# WASH complex subunit 5 (KIAA0196), Gallus gallus

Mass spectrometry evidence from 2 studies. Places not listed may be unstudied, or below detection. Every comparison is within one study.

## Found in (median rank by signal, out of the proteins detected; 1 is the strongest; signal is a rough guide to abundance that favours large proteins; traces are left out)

• DT40 cells  no. 2500 of 6100 (1 study)

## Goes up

• day 15 vs day 1 of chondrogenic culture [chondrogenic micromass cultures from chicken embryonic limb bud chondroprogenitor cells]: 2.3x (n=3)
• day 6 vs day 1 of chondrogenic culture [chondrogenic micromass cultures from chicken embryonic limb bud chondroprogenitor cells]: 2x (n=3)